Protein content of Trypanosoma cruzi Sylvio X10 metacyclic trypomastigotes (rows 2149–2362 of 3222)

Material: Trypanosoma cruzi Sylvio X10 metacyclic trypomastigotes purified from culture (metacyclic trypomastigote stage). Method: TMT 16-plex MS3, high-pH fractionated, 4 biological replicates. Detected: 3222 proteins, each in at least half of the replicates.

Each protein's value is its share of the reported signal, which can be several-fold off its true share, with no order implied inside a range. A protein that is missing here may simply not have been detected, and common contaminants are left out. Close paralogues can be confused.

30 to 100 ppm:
Phosphodiesterase (A0A6B7FQF0); Large ribosomal subunit protein mL46 (C3747_10g335); Putative 5'-3' exoribonuclease A (C3747_116g74); Putative aldo/keto reductase (C3747_11g398); Target of rapamycin (TOR) kinase 1 (C3747_126g141); Uncharacterized protein (C3747_15g396); Biogenesis of lysosome-related organelles complex 1 subunit 3 (C3747_192g33); Putative TLP18.3, Psb32 and MOLO-1 founding proteins of phosphatase (C3747_20g46); Uncharacterized protein (C3747_220g69); asparagine--tRNA ligase (C3747_25g24); Putative G-actin binding protein (C3747_25g26); Glycosyl hydrolase (C3747_25g32); Putative RNA-binding protein (C3747_284g156c); Putative DIS3-like exonuclease (C3747_329g18); Sucrase/ferredoxin-like family protein (C3747_33g77); Uncharacterized protein (C3747_3g98); Uncharacterized protein (C3747_41g311); Nodulin-like domain-containing protein (C3747_43g125); Major facilitator superfamily domain-containing protein 1 (C3747_43g219); DUF2779 domain-containing protein (C3747_43g82); PUB domain-containing protein (C3747_44g129); Eukaryotic translation initiation factor 3 30 kDa subunit (C3747_45g160); Uncharacterized protein (C3747_45g253).
Putative sec1-like protein (C3747_45g73); Phospholipid-transporting ATPase (C3747_48g26); Uncharacterized protein (C3747_4g713); Uncharacterized protein (C3747_547g6); PDZ domain-containing protein (C3747_57g54); Putative RNA-binding protein (C3747_58g59c); Leucine-rich repeat protein (LRRP) (C3747_60g97); Putative phosphomannomutase-like protein (C3747_63g149); DNA-(apurinic or apyrimidinic site) endonuclease (C3747_6g520); Uncharacterized protein (C3747_71g118); Macro domain-containing protein (C3747_76g225); Large ribosomal subunit protein bL20c (C3747_76g227); XPC-binding domain-containing protein (C3747_7g412); Putative 2-aminoethylphosphonate:pyruvateaminotransferase-likeprotein,putative (C3747_99g150); Putative ABC transporter (C4B63_10g453); Uncharacterized protein (C4B63_11g52); Putative Peptide chain release factor 1, mitochondrial (C4B63_120g70); Non-specific serine/threonine protein kinase (C4B63_122g17); START domain-containing protein (C4B63_12g206); ferroxidase (C4B63_12g24); IQ calmodulin-binding motif containing protein (C4B63_137g9); Putative translation-associated element 2 (C4B63_138g26); ER membrane protein complex subunit 3 (C4B63_13g130).
Aldose 1-epimerase (C4B63_145g31); Large ribosomal subunit protein eL22 (C4B63_14g560c); Centrosomal protein of 162 kDa (C4B63_16g272); Putative G5-interacting protein (C4B63_186g10); Uncharacterized protein (C4B63_188g47); Uncharacterized protein (C4B63_18g203); Uncharacterized protein (C4B63_18g230); Uncharacterized protein (C4B63_18g240); Uncharacterized protein (C4B63_18g295); Putative copper-transporting ATPase-like protein (C4B63_19g254); Uncharacterized protein (C4B63_20g221); Uncharacterized protein (C4B63_20g311); Calponin-homology (CH) domain-containing protein (C4B63_20g54); Putative 40S ribosomal protein S21 (C4B63_212g19); Uncharacterized protein (C4B63_21g116); Peptidyl-prolyl cis-trans isomerase (C4B63_220g13); Cytidyltransferase-like domain-containing protein (C4B63_22g51); Hikeshi-like C-terminal domain-containing protein (C4B63_22g71); Probable Zinc-ribbon domain-containing protein (C4B63_22g95); Putative rRNA processing protein (C4B63_233g12); Pru domain-containing protein (C4B63_233g5); Uncharacterized protein (C4B63_25g254); Protein kinase (C4B63_26g190).
phosphomevalonate kinase (C4B63_26g204); Uncharacterized protein (C4B63_27g230); Translation initiation factor eIF2B subunit delta (C4B63_281g8); Putative transcription elongation factor (C4B63_28g48); Putative DnaJ chaperone protein (C4B63_28g80); DNA-directed RNA polymerase RBP11-like dimerisation domain-containing protein (C4B63_2g2395c); Uncharacterized protein (C4B63_2g305); tRNA wybutosine-synthesizing protein 4 (C4B63_2g799); Kinesin (C4B63_30g172); Uncharacterized protein (C4B63_31g107); Uncharacterized protein (C4B63_31g220); RRM domain-containing protein (C4B63_32g272); Flagellar calcium-binding 24 kDa protein (C4B63_35g99); Putative Ubiquitin-like modifier-activating enzyme ATG7 (C4B63_391g13); Serine peptidase (C4B63_42g240); Guanine nucleotide-binding protein subunit beta-like protein (C4B63_42g250); Uncharacterized protein (C4B63_44g118); Malate dehydrogenase (C4B63_47g33); Conserved oligomeric Golgi complex subunit 3 (C4B63_48g121); Geranylgeranyl transferase type-2 subunit alpha (C4B63_48g28); Mitochondrial import receptor subunit (C4B63_49g116); Uncharacterized protein (C4B63_528g5); EF-hand domain-containing protein (C4B63_52g162).
ADP/ATP translocase (C4B63_52g33); Putative retrotransposon hot spot (RHS) protein (C4B63_53g216); RNA uridylyltransferase (C4B63_57g111); COP9 signalosome complex subunit 12 (C4B63_57g79); Uncharacterized protein (C4B63_61g142); protein-L-isoaspartate(D-aspartate) O-methyltransferase (C4B63_63g54); Uncharacterized protein (C4B63_64g115); Putative calmodulin (C4B63_6g100); MYH7B protein (C4B63_70g59); Putative NGG1 interacting factor 3 (C4B63_70g67); Uncharacterized protein (C4B63_72g82); Uncharacterized protein (C4B63_7g172); Uncharacterized protein (C4B63_7g353); Proteasome subunit beta (C4B63_7g423); tryptophan--tRNA ligase (C4B63_82g79); Uncharacterized protein (C4B63_85g59); J domain-containing protein (C4B63_86g2); Mitochondrial RNA binding complex 1 subunit (C4B63_89g48); Non-canonical E2 ubiquitin-conjugating enzyme C-terminal domain-containing protein (C4B63_90g47); Pentacotripeptide-repeat region of PRORP domain-containing protein (C4B63_93g62); Putative Suppressor of G2 allele of SKP1 (C4B63_93g77); Uncharacterized protein (C4B63_95g37); C3H1-type domain-containing protein (C4B63_97g15).
Intraflagellar transport protein 43 (C4B63_9g248); Flagellar attachment zone protein 1 conserved domain-containing protein (C4B63_9g391); EF-hand domain-containing protein (ECC02_000417); Trichohyalin (ECC02_002717); Uncharacterized protein (ECC02_006148); TFIIS N-terminal domain-containing protein (ECC02_007016); CCR4-NOT transcription complex subunit 1 (ECC02_011111); Basal body component, putative (MOQ_000118); Haloacid dehalogenase-like hydrolase, putative (MOQ_001311); Trans-sialidase, putative (MOQ_002422); Uracil phosphoribosyltransferase, putative (MOQ_002648); IFT81 calponin homology domain-containing protein (MOQ_003361); Uncharacterized protein (MOQ_004807); Paraflagellar rod component, putative (MOQ_005557); Elongation factor 1-alpha (Ef-1-alpha), putative (MOQ_005608); Major vault protein (MOQ_005620); Serine/threonine-protein phosphatase (MOQ_005684); Uncharacterized protein (MOQ_007596); Protein kinase, putative (MOQ_008948); Large ribosomal subunit protein eL28 (O00822); Small GTP-binding protein Rab1, putative (Tc00.1047053503715.30); Uncharacterized protein (Tc00.1047053503897.70); Ras-family member, GTP-binding protein, putative (Tc00.1047053503999.70).
Eukaryotic translation initiation factor 5, putative (Tc00.1047053504105.20); Nucleoporin (Tc00.1047053504147.330); Uncharacterized protein (Tc00.1047053504149.90); Ubiquitin fusion degradation protein, putative (Tc00.1047053504167.40); Tyrosine specific protein phosphatase, putative (Tc00.1047053506839.60); Vesicule-associated membrane protein, putative (Tc00.1047053506855.140); Protein kinase, putative (Tc00.1047053506869.60); Prefoldin subunit 4 (Tc00.1047053506925.190); Calmodulin, putative (Tc00.1047053506963.90); C2H2-type domain-containing protein (Tc00.1047053506989.20); Mitochondrial RNA binding protein (Tc00.1047053507049.100); Longin domain-containing protein (Tc00.1047053507625.183); Uncharacterized protein (Tc00.1047053507677.50); Splicing factor 3B subunit 10 (Tc00.1047053508461.174); NET1-associated nuclear protein 1 (U3 small nucleolar RNA-associated protein 17) (Tc00.1047053508817.140); Splicing factor 3B subunit 1, putative (Tc00.1047053508827.100); NUP-1 protein (Tc00.1047053508851.200); Trafficking protein particle complex subunit (Tc00.1047053508961.30); Protein tyrosine phosphatase, putative (Tc00.1047053509109.120); Uncharacterized protein (Tc00.1047053509151.70); Protein RER1 (Tc00.1047053509209.10); Dynein light chain (Tc00.1047053510187.250); Dynein light chain, putative (Tc00.1047053510491.20).
Protein FAM184A/B N-terminal domain-containing protein (Tc00.1047053510729.90); Fas-binding factor 1 C-terminal domain-containing protein (Tc00.1047053511733.120); Ribosomal protein L9 domain-containing protein (Tc00.1047053511817.240); Short chain dehydrogenase/reductase, putative (Tc00.1047053511907.70); Uncharacterized protein (TCDM_00204); Vps72/YL1 N-terminal domain-containing protein (TCDM_00753); non-specific serine/threonine protein kinase (TCDM_00926); Trans-sialidase (TCDM_00949); Vacuolar protein sorting-associated protein (TCDM_01199); Uncharacterized protein (TCDM_01263); dTDP-glucose 4,6-dehydratase (TCDM_01515); MYND-type domain-containing protein (TCDM_01587); Phosphoglycerate mutase (TCDM_01610); Electron transfer flavoprotein-ubiquinone oxidoreductase (TCDM_01708); MINDY deubiquitinase domain-containing protein (TCDM_02125); Golgi SNARE protein (TCDM_02249); RNA-binding protein (TCDM_02352); Glycosylphosphatidylinositol (GPI) anchor (TCDM_02764); Nucleoporin (NUP54/57) (TCDM_03043); Uncharacterized protein (TCDM_03072); Inositol-1-monophosphatase (TCDM_03084); Defective in cullin neddylation protein (TCDM_03499); CUE domain-containing protein (TCDM_03501).
Uncharacterized protein (TCDM_04237); C3H1-type domain-containing protein (TCDM_04558); SMP-LTD domain-containing protein (TCDM_04999); Transmembrane protein (TCDM_05149); Zinc-finger protein ZPR1 (TCDM_05177); Pumilio/PUF RNA binding protein 2 (TCDM_05259); AN1-type domain-containing protein (TCDM_05301); Uncharacterized protein (TCDM_05404); Nudix hydrolase domain-containing protein (TCDM_06318); F5/8 type C domain-containing protein (TCDM_06362); DUF3456 domain-containing protein (TCDM_06695); Enriched in surface-labeled proteome protein 15 (TCDM_06780); Uncharacterized protein (TCDM_06797); Transcription elongation factor-like protein (TCDM_07200); Uncharacterized protein (TCDM_07242); ATP-grasp domain-containing protein (TCDM_07457); Uncharacterized protein (TCDM_07553); Uncharacterized protein (TCDM_07641); EF-hand domain-containing protein (TCDM_08354); Peroxisome targeting signal 1 receptor (TCDM_08436); 4-oxalocrotonate decarboxylase (TCDM_08459); Uncharacterized protein (TCDM_08505); ATPase (TCDM_08788).
Uncharacterized protein (TCDM_09034); Protein kinase (TCDM_09216); 2,3-bisphosphoglycerate-independent phosphoglycerate mutase (TCDM_09487); TAP42-like protein (TCDM_10202); DoxX (TCDM_14276); Dynein light chain roadblock (TCDM_14415); Histone H3 variant (TCDM_14419).